# mgsA – Methylglyoxal synthase in Bacillus subtilis

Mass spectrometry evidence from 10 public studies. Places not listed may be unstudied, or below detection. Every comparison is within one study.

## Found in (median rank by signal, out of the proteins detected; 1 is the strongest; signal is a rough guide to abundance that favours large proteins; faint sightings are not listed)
  spores and germinating cells	no. 530 of 1500 (1 study)
  cultured cells	no. 770 of 1700 (6 studies, 550 to 820)
  pellicle biofilm	no. 1100 of 2500 (1 study)
  spores	no. 880 of 1500 (2 studies, 670 to 1100)

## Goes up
  60 min at 54 °C vs before heat shock, wild type — Bacillus subtilis cultures grown in LB medium at 37 °C — 2.3x (n=3)
  60 min at 54 °C vs before heat shock, ymcA deletion — Bacillus subtilis cultures grown in LB medium at 37 °C — 2.5x (n=3)

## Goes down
  moderate high-pressure superdormant spores vs initial dormant spores — spores of Bacillus subtilis strain PS533 — 1.6x (n=4)